== Glycerol-1-phosphatase (RHR2), Candida albicans ==

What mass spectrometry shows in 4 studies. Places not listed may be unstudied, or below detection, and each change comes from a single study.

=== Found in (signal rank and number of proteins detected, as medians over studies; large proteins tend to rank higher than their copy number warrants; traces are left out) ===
- cultured cells	#490 of 3600 (3 studies, 470 to 500)
- bone marrow-derived macrophages (Mus musculus with Candida albicans)	#3200 of 9300 (1 study)

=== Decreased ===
- YNB-NAG vs YNB minimal medium, in Candida albicans SC5314 cells: 4.4x (n=4)
- Spider medium vs YNB minimal medium, in Candida albicans SC5314 cells: 6.5x (n=4)